== Ferry3 (FERRY endosomal RAB5 effector complex subunit 3) in Rattus norvegicus ==

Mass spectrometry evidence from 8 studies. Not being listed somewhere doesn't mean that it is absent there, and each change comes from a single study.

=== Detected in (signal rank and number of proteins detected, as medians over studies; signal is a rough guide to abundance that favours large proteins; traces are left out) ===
lateral septum; no. 2300 of 3800 (1 study)
frontal cortex; no. 3300 of 5800 (2 studies, 3000 to 3600)
cortical neurons; no. 3200 of 4700 (1 study)
hippocampus; no. 4000 of 6800 (2 studies, 3600 to 4500)
glomerulus; no. 4200 of 6200 (1 study)
INS-1E cells; no. 6600 of 10000 (1 study)

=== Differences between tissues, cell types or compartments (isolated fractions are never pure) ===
Rattus norvegicus INS-1E cells | cytoplasm vs total lysate | 2.7-fold higher (n=3)